Title: PC 43:5

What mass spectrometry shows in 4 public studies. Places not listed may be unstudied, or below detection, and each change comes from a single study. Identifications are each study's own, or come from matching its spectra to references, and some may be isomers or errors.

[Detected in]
basal ganglia (Mus musculus)	2 studies
hypothalamus (Mus musculus)	2 studies
medulla (Mus musculus)	2 studies
midbrain (Mus musculus)	2 studies
pons (Mus musculus)	2 studies
thalamus (Mus musculus)	2 studies
skeletal muscle (Danio rerio)	1 study
MIA PaCa-2 cells (Homo sapiens)	1 study
cerebral cortex (Mus musculus)	1 study
cerebellum (Mus musculus)	1 study
hippocampus (Mus musculus)	1 study
olfactory bulb (Mus musculus)	1 study

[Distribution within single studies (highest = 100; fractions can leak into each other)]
Mus musculus: thalamus 100, pons 90, medulla 87, hypothalamus 81, down to cerebral cortex 33